== Macaca fascicularis U-box domain-containing protein (UBE4A) [A0A2K5VY40] ==

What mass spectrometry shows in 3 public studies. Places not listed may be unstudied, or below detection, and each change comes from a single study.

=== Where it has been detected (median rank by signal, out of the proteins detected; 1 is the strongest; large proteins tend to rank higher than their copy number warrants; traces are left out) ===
- sperm: no. 890 of 1500 (1 study)
- cerebral cortex: no. 2300 of 5300 (1 study)
- spinal cord: no. 2300 of 5200 (1 study)
- liver: no. 2200 of 4300 (1 study)